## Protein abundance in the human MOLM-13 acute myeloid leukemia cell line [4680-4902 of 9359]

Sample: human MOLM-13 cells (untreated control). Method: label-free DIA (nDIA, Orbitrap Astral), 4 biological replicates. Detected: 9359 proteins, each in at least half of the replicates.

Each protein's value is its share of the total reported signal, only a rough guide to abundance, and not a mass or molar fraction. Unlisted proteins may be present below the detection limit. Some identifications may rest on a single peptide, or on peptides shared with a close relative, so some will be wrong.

4680. HDAC3 [O15379]: 20 ppm
4681. CNOT6L [Q96LI5]: 20 ppm
4682. SFT2D2 [O95562]: 20 ppm
4683. EZH2 [Q15910]: 20 ppm
4684. AKAP9 [Q99996]: 20 ppm
4685. ZNF384 [Q8TF68]: 20 ppm
4686. USP34 [Q70CQ2]: 20 ppm
4687. RBM38 [Q9H0Z9]: 20 ppm
4688. LRRC8D [Q7L1W4]: 20 ppm
4689. MTG2 [Q9H4K7]: 20 ppm
4690. PIK3R2 [O00459]: 20 ppm
4691. NFATC2 [Q13469]: 20 ppm
4692. SLC20A1 [Q8WUM9]: 20 ppm
4693. GALNS [P34059]: 20 ppm
4694. RBBP6 [Q7Z6E9]: 20 ppm
4695. SLC66A3 [Q8N755]: 20 ppm
4696. CD2AP [Q9Y5K6]: 20 ppm
4697. RNASE6 [Q93091]: 20 ppm
4698. PRKCA [P17252]: 20 ppm
4699. PHKB [Q93100]: 20 ppm
4700. ATP7A [Q04656]: 20 ppm
4701. ITM2C [Q9NQX7]: 20 ppm
4702. CASP2 [P42575]: 20 ppm
4703. RABEP1 [Q15276]: 20 ppm
4704. TCF25 [Q9BQ70]: 20 ppm
4705. BUB1B [O60566]: 20 ppm
4706. C2orf76 [Q3KRA6]: 20 ppm
4707. CDC42SE2 [Q9NRR3]: 20 ppm
4708. PTEN [P60484]: 20 ppm
4709. MED30 [Q96HR3]: 20 ppm
4710. PHF2 [O75151]: 20 ppm
4711. ABHD6 [Q9BV23]: 20 ppm
4712. INTS12 [Q96CB8]: 20 ppm
4713. STXBP5 [Q5T5C0]: 20 ppm
4714. ERC1 [Q8IUD2]: 20 ppm
4715. SPEN [Q96T58]: 20 ppm
4716. CCDC18 [Q5T9S5]: 20 ppm
4717. TP53BP2 [Q13625]: 20 ppm
4718. UBE2L6 [O14933]: 20 ppm
4719. PLEKHF2 [Q9H8W4]: 20 ppm
4720. NOM1 [Q5C9Z4]: 20 ppm
4721. EHD2 [Q9NZN4]: 20 ppm
4722. TNIP1 [Q15025]: 20 ppm
4723. C6orf47 [O95873]: 20 ppm
4724. AAGAB [Q6PD74]: 20 ppm
4725. UBTD1 [Q9HAC8]: 20 ppm
4726. DCTN6 [O00399]: 20 ppm
4727. SCRN3 [Q0VDG4]: 20 ppm
4728. NOTCH2 [Q04721]: 20 ppm
4729. SGK3 [Q96BR1]: 20 ppm
4730. ASDURF [L0R819]: 20 ppm
4731. DNAH5 [Q8TE73]: 20 ppm
4732. SLU7 [O95391]: 20 ppm
4733. CDCA8 [Q53HL2]: 20 ppm
4734. H2AC18 [Q6FI13]: 20 ppm
4735. ZWINT [O95229]: 20 ppm
4736. FAM20B [O75063]: 20 ppm
4737. PTPMT1 [Q8WUK0]: 20 ppm
4738. MNAT1 [P51948]: 20 ppm
4739. PPP1R3G [B7ZBB8]: 20 ppm
4740. KDM5D [Q9BY66]: 20 ppm
4741. NLRX1 [Q86UT6]: 20 ppm
4742. C19orf25 [Q9UFG5]: 20 ppm
4743. NAT14 [Q8WUY8]: 20 ppm
4744. EHMT2 [Q96KQ7]: 20 ppm
4745. TTC17 [Q96AE7]: 20 ppm
4746. TTN [Q8WZ42]: 20 ppm
4747. FOXK2 [Q01167]: 20 ppm
4748. PMS2 [P54278]: 20 ppm
4749. SPAST [Q9UBP0]: 20 ppm
4750. GEMIN2 [O14893]: 20 ppm
4751. NDUFC1 [O43677]: 20 ppm
4752. ZNF185 [O15231]: 20 ppm
4753. MRGBP [Q9NV56]: 20 ppm
4754. NFYB [P25208]: 19 ppm
4755. KIF20A [O95235]: 19 ppm
4756. GP1BB [P13224]: 19 ppm
4757. PLSCR1 [O15162]: 19 ppm
4758. ACOX3 [O15254]: 19 ppm
4759. NCALD [P61601]: 19 ppm
4760. CD84 [Q9UIB8]: 19 ppm
4761. HS1BP3 [Q53T59]: 19 ppm
4762. NDUFAF5 [Q5TEU4]: 19 ppm
4763. HIRIP3 [Q9BW71]: 19 ppm
4764. HS2ST1 [Q7LGA3]: 19 ppm
4765. TAF1L [Q8IZX4]: 19 ppm
4766. ZC3HAV1L [Q96H79]: 19 ppm
4767. NCAM1 [P13591]: 19 ppm
4768. NSD2 [O96028]: 19 ppm
4769. TRIM26 [Q12899]: 19 ppm
4770. BRD8 [Q9H0E9]: 19 ppm
4771. CENPS [Q8N2Z9]: 19 ppm
4772. COQ3 [Q9NZJ6]: 19 ppm
4773. LILRB1 [Q8NHL6]: 19 ppm
4774. CLGN [O14967]: 19 ppm
4775. AMFR [Q9UKV5]: 19 ppm
4776. SERINC1 [Q9NRX5]: 19 ppm
4777. SIPA1 [Q96FS4]: 19 ppm
4778. ADPRH [P54922]: 19 ppm
4779. SURF1 [Q15526]: 19 ppm
4780. AKAP8L [Q9ULX6]: 19 ppm
4781. ZMYM4 [Q5VZL5]: 19 ppm
4782. AURKA [O14965]: 19 ppm
4783. NKAP [Q8N5F7]: 19 ppm
4784. TIMMDC1 [Q9NPL8]: 19 ppm
4785. GEMIN8 [Q9NWZ8]: 19 ppm
4786. ANKRD13A [Q8IZ07]: 19 ppm
4787. ZNF787 [Q6DD87]: 19 ppm
4788. SGF29 [Q96ES7]: 19 ppm
4789. PMS1 [P54277]: 19 ppm
4790. ANXA3 [P12429]: 19 ppm
4791. GABARAPL2 [P60520]: 19 ppm
4792. AKAP13 [Q12802]: 19 ppm
4793. GRN [P28799]: 19 ppm
4794. ZNF318 [Q5VUA4]: 19 ppm
4795. SIRT2 [Q8IXJ6]: 19 ppm
4796. YTHDF1 [Q9BYJ9]: 19 ppm
4797. ADNP2 [Q6IQ32]: 19 ppm
4798. COL6A1 [P12109]: 19 ppm
4799. WDR45B [Q5MNZ6]: 19 ppm
4800. MED19 [A0JLT2]: 19 ppm
4801. THAP2 [Q9H0W7]: 19 ppm
4802. TWNK [Q96RR1]: 19 ppm
4803. THAP11 [Q96EK4]: 19 ppm
4804. MKLN1 [Q9UL63]: 19 ppm
4805. L3HYPDH [Q96EM0]: 19 ppm
4806. AMDHD2 [Q9Y303]: 19 ppm
4807. POLB [P06746]: 19 ppm
4808. MDP1 [Q86V88]: 19 ppm
4809. TSSC4 [Q9Y5U2]: 19 ppm
4810. ITSN2 [Q9NZM3]: 19 ppm
4811. NF1 [P21359]: 19 ppm
4812. ARIH2 [O95376]: 19 ppm
4813. GPALPP1 [Q8IXQ4]: 19 ppm
4814. MLF2 [Q15773]: 19 ppm
4815. WDR41 [Q9HAD4]: 19 ppm
4816. PRCC [Q92733]: 19 ppm
4817. COX16 [Q9P0S2]: 19 ppm
4818. CXXC1 [Q9P0U4]: 19 ppm
4819. EHMT1 [Q9H9B1]: 19 ppm
4820. TOR3A [Q9H497]: 19 ppm
4821. PRKD2 [Q9BZL6]: 19 ppm
4822. FSAF1 [Q8NDD1]: 19 ppm
4823. YIPF6 [Q96EC8]: 19 ppm
4824. ADPRM [Q3LIE5]: 19 ppm
4825. RAB23 [Q9ULC3]: 19 ppm
4826. FADS1 [O60427]: 19 ppm
4827. SLC12A7 [Q9Y666]: 19 ppm
4828. ASCC1 [Q8N9N2]: 19 ppm
4829. G6PC3 [Q9BUM1]: 19 ppm
4830. STEAP3 [Q658P3]: 19 ppm
4831. BLTP3B [A0JNW5]: 19 ppm
4832. CTNNB1 [P35222]: 19 ppm
4833. SBF1 [O95248]: 19 ppm
4834. ACSF2 [Q96CM8]: 19 ppm
4835. PARG [Q86W56]: 19 ppm
4836. SRFBP1 [Q8NEF9]: 19 ppm
4837. SRCAP [Q6ZRS2]: 19 ppm
4838. HDHD3 [Q9BSH5]: 19 ppm
4839. RIPK3 [Q9Y572]: 19 ppm
4840. TOPBP1 [Q92547]: 19 ppm
4841. TBC1D22A [Q8WUA7]: 19 ppm
4842. OXNAD1 [Q96HP4]: 19 ppm
4843. TIGD1 [Q96MW7]: 19 ppm
4844. DHRS1 [Q96LJ7]: 19 ppm
4845. EMC10 [Q5UCC4]: 19 ppm
4846. ZNF292 [O60281]: 19 ppm
4847. NARF [Q9UHQ1]: 19 ppm
4848. H1-1 [Q02539]: 19 ppm
4849. SATB2 [Q9UPW6]: 19 ppm
4850. YEATS2 [Q9ULM3]: 19 ppm
4851. GMEB2 [Q9UKD1]: 19 ppm
4852. CCNH [P51946]: 18 ppm
4853. TEX30 [Q5JUR7]: 18 ppm
4854. ALG9 [Q9H6U8]: 18 ppm
4855. DHX35 [Q9H5Z1]: 18 ppm
4856. MECR [Q9BV79]: 18 ppm
4857. TOR4A [Q9NXH8]: 18 ppm
4858. OSBPL3 [Q9H4L5]: 18 ppm
4859. SHTN1 [A0MZ66]: 18 ppm
4860. MRC2 [Q9UBG0]: 18 ppm
4861. RBMXL1 [Q96E39]: 18 ppm
4862. TGFB1 [P01137]: 18 ppm
4863. VPS13D [Q5THJ4]: 18 ppm
4864. DIAPH3 [Q9NSV4]: 18 ppm
4865. PIAS2 [O75928]: 18 ppm
4866. SMC6 [Q96SB8]: 18 ppm
4867. ZCCHC9 [Q8N567]: 18 ppm
4868. DSN1 [Q9H410]: 18 ppm
4869. BLM [P54132]: 18 ppm
4870. RABL2A [Q9UBK7]: 18 ppm
4871. LUZP1 [Q86V48]: 18 ppm
4872. C17orf75 [Q9HAS0]: 18 ppm
4873. TRIM24 [O15164]: 18 ppm
4874. PLIN2 [Q99541]: 18 ppm
4875. CPM [P14384]: 18 ppm
4876. SVIL [O95425]: 18 ppm
4877. ZNFX1 [Q9P2E3]: 18 ppm
4878. GTF2H1 [P32780]: 18 ppm
4879. LCMT1 [Q9UIC8]: 18 ppm
4880. UBA7 [P41226]: 18 ppm
4881. KDELR2 [P33947]: 18 ppm
4882. FNDC3B [Q53EP0]: 18 ppm
4883. URGCP [Q8TCY9]: 18 ppm
4884. DNMT3A [Q9Y6K1]: 18 ppm
4885. OPLAH [O14841]: 18 ppm
4886. DUS2 [Q9NX74]: 18 ppm
4887. TUT7 [Q5VYS8]: 18 ppm
4888. BLTP2 [Q14667]: 18 ppm
4889. ATP11B [Q9Y2G3]: 18 ppm
4890. FPGS [Q05932]: 18 ppm
4891. ZNF346 [Q9UL40]: 18 ppm
4892. PPCDC [Q96CD2]: 18 ppm
4893. BRIP1 [Q9BX63]: 18 ppm
4894. CHST14 [Q8NCH0]: 18 ppm
4895. FMR1 [Q06787]: 18 ppm
4896. PTCD1 [O75127]: 18 ppm
4897. CGREF1 [Q99674]: 18 ppm
4898. OSGEPL1 [Q9H4B0]: 18 ppm
4899. SMARCD1 [Q96GM5]: 18 ppm
4900. QSOX1 [O00391]: 18 ppm
4901. SELENOS [Q9BQE4]: 18 ppm
4902. CYSTM1 [Q9H1C7]: 18 ppm